## CHLRE_12g551800v5 – Nudix hydrolase domain-containing protein, Chlamydomonas reinhardtii

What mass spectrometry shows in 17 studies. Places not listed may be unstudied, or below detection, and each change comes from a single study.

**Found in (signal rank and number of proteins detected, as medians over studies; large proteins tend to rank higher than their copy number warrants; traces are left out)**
cultured cells: #730 of 2700 (16 studies, middle half 470 to 1200)

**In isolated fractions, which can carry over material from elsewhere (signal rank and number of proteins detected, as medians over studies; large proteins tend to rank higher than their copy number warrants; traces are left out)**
cultured cells, thylakoids: #630 of 2200 (1 study)

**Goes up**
high light for 24 h vs normal light, in Chlamydomonas reinhardtii cells grown photoautotrophically in TP medium (strains CC-124, CC-125 and CC-4375 IFT46::YFP): 1.5-fold (n=12)
very low CO2 (24 h) vs high CO2, in CP12 deletion mutant, in Chlamydomonas reinhardtii CC-4349 cells grown photoautotrophically: 1.7-fold (n=6)